== Biogenesis of lysosome-related organelles complex 1 subunit 6 (Bloc1s6), Mus musculus ==

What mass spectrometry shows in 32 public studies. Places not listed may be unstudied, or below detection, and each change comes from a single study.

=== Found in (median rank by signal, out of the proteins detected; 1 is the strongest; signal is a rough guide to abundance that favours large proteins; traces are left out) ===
* spinal cord stem cell cultures | rank 2600 of 7700 (1 study)
* hippocampal neurons | rank 2800 of 8000 (1 study)
* BV-2 cells | rank 3200 of 8100 (1 study)
* liver | rank 4000 of 8600 (5 studies, 3500 to 6400)
* spleen | rank 4300 of 8700 (2 studies, 2300 to 6300)
* embryonic fibroblasts | rank 3900 of 6900 (3 studies, 2400 to 4800)
* bone marrow-derived macrophages | rank 3800 of 6300 (2 studies)
* kidney | rank 4200 of 6800 (3 studies, 4200 to 6100)
* MIN6 cells | rank 4700 of 8300 (1 study)
* B cells | rank 4400 of 7500 (1 study)
* testis | rank 5100 of 9600 (2 studies, 4700 to 5500)
* podocytes | rank 4600 of 7400 (1 study)
* blood myeloid cells | rank 4200 of 6000 (1 study)
* tenocytes | rank 4300 of 6200 (1 study)

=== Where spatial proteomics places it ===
* cytoplasm | liver

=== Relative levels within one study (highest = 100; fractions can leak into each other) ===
* BV-2 cells 100, cultured microglia 16

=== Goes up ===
* medium from Atg7 knockout adipocytes vs medium from wild type adipocytes, both on high-fat diet — medium conditioned for 24 h by gonadal white adipose tissue adipocytes from high-fat-diet-fed mice — 1.9x (n=4)
* hepatocyte-specific Atg7 knockout vs control — cytoplasmic fraction of livers from 3-month-old C57BL/6 mice — 5.9x
* hepatocyte Atg7 knockout with p62 S351A vs control — cytoplasmic fraction of livers from 3-month-old C57BL/6 mice — 5.3x
* high-fat diet vs normal chow diet — liver of mice — 1.6x (n=8)
* IFN-γ and LPS (24 h) vs untreated — mouse RAW264.7 macrophage cell line — 9.3x (n=3, technical repeats)

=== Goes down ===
* rapamycin vs no rapamycin, both with anti-IgM + anti-CD40 + IL-4 — primary B cells from mouse lymph nodes, activated in culture — quantified only in IgM+CD40+IL-4 (n=3)
* Compound 27 Elovl1 inhibitor (7 days) vs vehicle — membrane fraction of bone marrow cells from INR leukemic mice co-cultured with bone marrow endothelial cells — 3x (n=3)
* Mycobacterium tuberculosis infection (MOI 5, 24 h) vs uninfected — J774.2 mouse macrophage cells — 3.7x (n=3)

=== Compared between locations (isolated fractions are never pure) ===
* kidney vs liver, ZT4 — Mus musculus nuclear extract — 2.7x higher (n=3)